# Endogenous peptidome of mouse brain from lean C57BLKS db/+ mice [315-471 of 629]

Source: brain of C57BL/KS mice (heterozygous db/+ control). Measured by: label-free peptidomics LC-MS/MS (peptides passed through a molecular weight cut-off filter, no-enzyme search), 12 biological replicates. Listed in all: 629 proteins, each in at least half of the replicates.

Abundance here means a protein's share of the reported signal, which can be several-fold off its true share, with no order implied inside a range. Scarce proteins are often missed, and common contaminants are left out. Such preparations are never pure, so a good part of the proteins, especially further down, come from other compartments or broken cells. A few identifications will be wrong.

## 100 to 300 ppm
Symbol	Protein id	Name	Annotated in
Ank2	Q8C8R3	Ankyrin-2	cytoplasm and cytoskeleton
Arpc1a	Q9R0Q6	Actin-related protein 2/3 complex subunit 1A	cytoplasm and cytoskeleton
Arpc5l	Q9D898	Actin-related protein 2/3 complex subunit 5-like protein	cytoplasm and cytoskeleton
Atp8a1	P70704	Phospholipid-transporting ATPase IA	cytoplasmic vesicle and secretory vesicle
Bin1	O08539	Myc box-dependent-interacting protein 1	nucleus and cytoplasm
Calb2	Q08331	Calretinin	synapse and cell projection
Cdc42ep4	Q9JM96	Cdc42 effector protein 4	endomembrane system and cytoplasm
Cnpy2	Q9QXT0	Protein canopy homolog 2	endoplasmic reticulum
Coa3	Q9D2R6	Cytochrome c oxidase assembly factor 3 homolog, mitochondrial	mitochondrion
Cpa3	P15089	Mast cell carboxypeptidase A	cytoplasmic vesicle and secretory vesicle
Cpe/Cpd	Q00493	Carboxypeptidase E	cytoplasmic vesicle and secretory vesicle
Cplx1	P63040	Complexin-1	cytoplasm and cytosol
Dynll2	Q9D0M5	Dynein light chain 2, cytoplasmic	cytoplasm and cytoskeleton
Ecsit	Q9QZH6	Evolutionarily conserved signaling intermediate in Toll pathway, mitochondrial	cytoplasm and nucleus
Fabp3	P11404	Fatty acid-binding protein, heart	cytoplasm
Fgf1	P61148	Fibroblast growth factor 1	secreted and cytoplasm
Fxyd7	P59648	FXYD domain-containing ion transport regulator 7	cell membrane
Gal	P47212	Galanin peptides	secreted
Glrx5	Q80Y14	Glutaredoxin-related protein 5, mitochondrial	mitochondrion
H4c1	P62806	Histone H4	nucleus and chromosome
Hepacam	Q640R3	Hepatic and glial cell adhesion molecule	cytoplasm and cell membrane
Hmbox1	Q8BJA3	Homeobox-containing protein 1	nucleus and cytoplasm
Hnrnpl	Q8R081	Heterogeneous nuclear ribonucleoprotein L	nucleus and nucleoplasm
Lgals1	P16045	Galectin-1	secreted and extracellular space
Mdh1	P14152	Malate dehydrogenase, cytoplasmic	cytoplasm and cytosol
Mdh2	P08249	Malate dehydrogenase, mitochondrial	mitochondrion
Mpp2	Q9WV34	MAGUK p55 subfamily member 2	cell projection and dendrite
mt-Nd2	P03893	NADH-ubiquinone oxidoreductase chain 2	mitochondrion
Nacad	Q5SWP3	NAC-alpha domain-containing protein 1	cytoplasm and nucleus
Nfu1	Q9QZ23	NFU1 iron-sulfur cluster scaffold homolog, mitochondrial	mitochondrion and cytoplasm
Nol3	Q9D1X0	Nucleolar protein 3	cytoplasm and mitochondrion
Paip2b	Q91W45	Polyadenylate-binding protein-interacting protein 2B	
Park7	Q99LX0	Parkinson disease protein 7 homolog	cell membrane and cytoplasm
Phf24	Q80TL4	PHD finger protein 24	
Ppp3ca	P63328	Protein phosphatase 3 catalytic subunit alpha	cytoplasm and cell membrane
Prcc	Q9EQC8	Papillary Renal Cell carcinoma (Translocation-associated)	
Prkar2b	P31324	cAMP-dependent protein kinase type II-beta regulatory subunit	cytoplasm and cell membrane
Ranbp1	P34022	Ran-specific GTPase-activating protein	
Rps28	P62858	Small ribosomal subunit protein eS28	cytoplasm and cytosol
Scamp3	O35609	Secretory carrier-associated membrane protein 3	membrane
Sh3gl1	Q62419	Endophilin-A2	cytoplasm and early endosome membrane
Snrpc	Q62241	U1 small nuclear ribonucleoprotein C	nucleus
Sparc	P07214	SPARC	secreted and extracellular space
Stip1	Q60864	Stress-induced-phosphoprotein 1	cytoplasm and nucleus
Syngr1	O55100	Synaptogyrin-1	cytoplasmic vesicle and secretory vesicle
Tpm3-rs7	D3Z2H9	Tropomyosin 3, related sequence 7	
Tubb4a	Q9D6F9	Tubulin beta-4A chain	cytoplasm and cytoskeleton
Ubap2l	Q80X50	Ubiquitin-associated protein 2-like	nucleus and chromosome
Vapb	Q9QY76	Vesicle-associated membrane protein-associated protein B	endoplasmic reticulum
Ywhag	P61982	14-3-3 protein gamma	cytoplasm and cytosol
Ywhah	P68510	14-3-3 protein eta	cytoplasm

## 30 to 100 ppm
Symbol	Protein id	Description	Annotated in
Aatk	Q80YE4	Serine/threonine-protein kinase LMTK1	membrane and cytoplasm
Abat	P61922	4-aminobutyrate aminotransferase, mitochondrial	mitochondrion
Aco2	Q99KI0	Aconitate hydratase, mitochondrial	mitochondrion
Acsbg1	Q99PU5	Long-chain-fatty-acid--CoA ligase ACSBG1	cytoplasm and cytoplasmic vesicle
Acyp1	P56376	Acylphosphatase-1	
Ak3	Q9WTP7	GTP:AMP phosphotransferase AK3, mitochondrial	mitochondrion
Ak4	Q9WUR9	Adenylate kinase 4, mitochondrial	mitochondrion
Akt1s1	Q9D1F4	Proline-rich AKT1 substrate 1	cytoplasm and cytosol
Aldh7a1	Q9DBF1	Alpha-aminoadipic semialdehyde dehydrogenase	cytoplasm and cytosol
Alyref/Alyref2	O08583	THO complex subunit 4	nucleus and cytoplasm
Anp32b	Q9EST5	Acidic leucine-rich nuclear phosphoprotein 32 family member B	nucleus
Aplp2	Q06335	Amyloid beta precursor like protein 2	cell membrane and nucleus
Apoa1	Q00623	Apolipoprotein A-I	secreted
Arhgap1	Q5FWK3	Rho GTPase-activating protein 1	cytoplasm
Atp5f1c	Q91VR2	ATP synthase F(1) complex subunit gamma, mitochondrial	mitochondrion
Atp6v1e1	P50518	V-type proton ATPase subunit E 1	apical cell membrane and cytoplasmic vesicle
Atp6v1h	Q8BVE3	V-type proton ATPase subunit H	cytoplasmic vesicle and clathrin-coated vesicle membrane
Carhsp1	Q9CR86	Calcium-regulated heat stable protein 1	cytoplasm and p-body
Ckmt1	P30275	Creatine kinase U-type, mitochondrial	mitochondrion
Clint1	Q99KN9	Clathrin interactor 1	cytoplasm and perinuclear region
Cops8	Q8VBV7	COP9 signalosome complex subunit 8	cytoplasm and nucleus
Cox4i1	P19783	Cytochrome c oxidase subunit 4 isoform 1, mitochondrial	mitochondrion
Cox7a2	P48771	Cytochrome c oxidase subunit 7A2, mitochondrial	mitochondrion
Cox7c	P17665	Cytochrome c oxidase subunit 7C, mitochondrial	mitochondrion
Csrp1	P97315	Cysteine and glycine-rich protein 1	nucleus
Ctsa	P16675	Lysosomal protective protein	lysosome
Cttn	Q60598	Src substrate cortactin	cytoplasm and cytoskeleton
Dek	Q7TNV0	Protein DEK	nucleus
Dnm1	P39053	Dynamin-1	cell membrane and membrane
Dpp9	Q8BVG4	Dipeptidyl peptidase 9	cytoplasm and cytosol
Dtd1	Q9DD18	D-aminoacyl-tRNA deacylase 1	nucleus and cytoplasm
Eif4g1	E9PVC6	Eukaryotic translation initiation factor 4, gamma 1	
Enah/Lmod2/Bend4	Q03173	Protein enabled homolog	cytoplasm and cytoskeleton
Evi2a	P20934	Protein EVI2A	membrane
Fkbp2	P45878	Peptidyl-prolyl cis-trans isomerase FKBP2	endoplasmic reticulum
Fth1	P09528	Ferritin heavy chain	cytoplasm and cytoplasmic vesicle
G3bp1	P97855	Ras GTPase-activating protein-binding protein 1	cytoplasm and cytosol
Glrx3	Q9CQM9	Glutaredoxin-3	cytoplasm and cytosol
H1-4	P43274	Histone H1.4	nucleus and chromosome
Hist2h2aa1	Q6GSS7	Histone H2A type 2-A	nucleus and chromosome
Hnrnpd	Q60668	Heterogeneous nuclear ribonucleoprotein D0	nucleus and cytoplasm
Hopx	Q8R1H0	Homeodomain-only protein	nucleus and cytoplasm
Hsp90aa1	P07901	Heat shock protein HSP 90-alpha	nucleus and cytoplasm
Hsp90ab1	P11499	Heat shock protein HSP 90-beta	cytoplasm and melanosome
Hspa9	P38647	Stress-70 protein, mitochondrial	mitochondrion and nucleus
Kcnb1	Q03717	Potassium voltage-gated channel subfamily B member 1	cell membrane and perikaryon
Letm1	Q9Z2I0	Mitochondrial proton/calcium exchanger protein	mitochondrion
Lmtk2	Q3TYD6	Serine/threonine-protein kinase LMTK2	membrane
Man2b2	O54782	Epididymis-specific alpha-mannosidase	secreted
Mapre3	Q6PER3	Microtubule-associated protein RP/EB family member 3	cytoplasm and cytoskeleton
Mecp2	Q9Z2D6	Methyl-CpG-binding protein 2	nucleus
Mia2	Q91ZV0	Melanoma inhibitory activity protein 2	endoplasmic reticulum
Mlc1	Q8VHK5	Membrane protein MLC1	membrane and cell membrane
Mlf2	Q99KX1	Myeloid leukemia factor 2	cytoplasm and nucleus
Mrpl50	Q8VDT9	Large ribosomal subunit protein mL50	mitochondrion
Naaa	Q9D7V9	N-acylethanolamine-hydrolyzing acid amidase	lysosome and membrane
Napg	Q9CWZ7	Gamma-soluble NSF attachment protein	membrane and Golgi
Ndufa1	O35683	NADH dehydrogenase [ubiquinone] 1 alpha subcomplex subunit 1	mitochondrion
Ndufa2	Q9CQ75	NADH dehydrogenase [ubiquinone] 1 alpha subcomplex subunit 2	mitochondrion
Ndufa3	Q9CQ91	NADH dehydrogenase [ubiquinone] 1 alpha subcomplex subunit 3	mitochondrion
Ndufb1	P0DN34	NADH dehydrogenase [ubiquinone] 1 beta subcomplex subunit 1	mitochondrion
Ndufs2	Q91WD5	NADH dehydrogenase [ubiquinone] iron-sulfur protein 2, mitochondrial	mitochondrion
Nptxr	Q99J85	Neuronal pentraxin receptor	membrane
Nsg1	Q62092	Neuronal vesicle trafficking-associated protein 1	membrane and Golgi
Nt5c	Q9JM14	5'(3')-deoxyribonucleotidase, cytosolic type	cytoplasm
Numbl	O08919	Numb-like protein	cytoplasm
Oat	P29758	Ornithine aminotransferase, mitochondrial	mitochondrion
P4hb	P09103	Protein disulfide-isomerase	endoplasmic reticulum and melanosome
Pdgfa	P20033	Platelet-derived growth factor subunit A	secreted
Pdlim1	O70400	PDZ and LIM domain protein 1	cytoplasm and cytoskeleton
Plin3	Q9DBG5	Perilipin-3	lipid droplet and endosome membrane
Pomc	P01193	Pro-opiomelanocortin	secreted
Pomp	Q9CQT5	Proteasome maturation protein	cytoplasm and cytosol
Ppp3r1	Q63810	Calcineurin subunit B type 1	cytoplasm and cytosol
Prr36	E9PV26	Proline rich 36	
Psmd2	Q8VDM4	26S proteasome non-ATPase regulatory subunit 2	
Pyurf	Q9D1C3	Protein preY, mitochondrial	mitochondrion
Rilpl1	Q9JJC6	RILP-like protein 1	cytoplasm and cytosol
Rln3	Q8CHK2	Relaxin-3	secreted
Rph3a	P47708	Rabphilin-3A	cytoplasmic vesicle and secretory vesicle
Rtn3	Q9ES97	Reticulon-3	endoplasmic reticulum and Golgi
Septin2	P42208	Septin-2	cytoplasm and cytoskeleton
Septin5	Q9Z2Q6	Septin-5	cytoplasm and cytoskeleton
Serbp1	Q9CY58	SERPINE1 mRNA-binding protein 1	cytoplasm and nucleus
Sfr1	Q8BP27	Swi5-dependent recombination DNA repair protein 1 homolog	nucleus
Sgta	Q8BJU0	Small glutamine-rich tetratricopeptide repeat-containing protein alpha	cytoplasm and nucleus
Slc16a2	O70324	Monocarboxylate transporter 8	cell membrane and apical cell membrane
Slc1a4	O35874	Neutral amino acid transporter A	membrane and melanosome
Slc27a4	Q91VE0	Long-chain fatty acid transport protein 4	endoplasmic reticulum
Slc3a2	P10852	Amino acid transporter heavy chain SLC3A2	apical cell membrane and cell membrane
Slc6a17	Q8BJI1	Sodium-dependent neutral amino acid transporter SLC6A17	cytoplasmic vesicle and secretory vesicle
Slc7a10	P63115	Asc-type amino acid transporter 1	cell membrane
Smap1	Q91VZ6	Stromal membrane-associated protein 1	cell membrane
Snx12	O70493	Sorting nexin-12	membrane
Sort1	Q6PHU5	Sortilin	Golgi and endosome membrane
Sptbn1	Q62261	Spectrin beta chain, non-erythrocytic 1	cytoplasm and cytoskeleton
Srsf5	O35326	Serine/arginine-rich splicing factor 5	nucleus
Srsf7	Q8BL97	Serine/arginine-rich splicing factor 7	nucleus and cytoplasm
Stxbp1	O08599	Syntaxin-binding protein 1	cytoplasm and cytosol
Syn2	Q64332	Synapsin-2	synapse
Tac3	P55099	Tachykinin-3	secreted
Taco1	Q8K0Z7	Translational activator of cytochrome c oxidase 1	mitochondrion
Timm10	P62073	Mitochondrial import inner membrane translocase subunit Tim10	mitochondrion
Tppp	Q7TQD2	Tubulin polymerization-promoting protein	Golgi and cytoplasm
Washc1	Q8VDD8	WASH complex subunit 1	early endosome membrane and recycling endosome membrane
Washc2	Q6PGL7	WASH complex subunit 2	early endosome membrane and cell membrane